Title: PET8 – Putative mitochondrial carrier protein PET8, Saccharomyces cerevisiae

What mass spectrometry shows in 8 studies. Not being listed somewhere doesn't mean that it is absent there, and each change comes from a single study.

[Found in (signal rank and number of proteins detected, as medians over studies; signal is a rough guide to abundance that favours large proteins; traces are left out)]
* cultured cells — #2100 of 3900 (5 studies, 1700 to 2600)

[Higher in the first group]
* 2 ug/ml tunicamycin (3 h) vs untreated — whole-cell homogenate of Saccharomyces cerevisiae (strain SSY122) cells grown in SCD medium — quantified only in tunicamycin (n=3)

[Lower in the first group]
* 42 °C for 60 min vs 25 °C, Hsf1-depleted Msn2/4-deleted cells — Saccharomyces cerevisiae cells — 2.1× (n=3)

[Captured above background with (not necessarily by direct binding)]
* Psd1-His vs untagged wild type — Psd1-His containing complexes from mitochondria of Saccharomyces cerevisiae — 7.4× (n=4)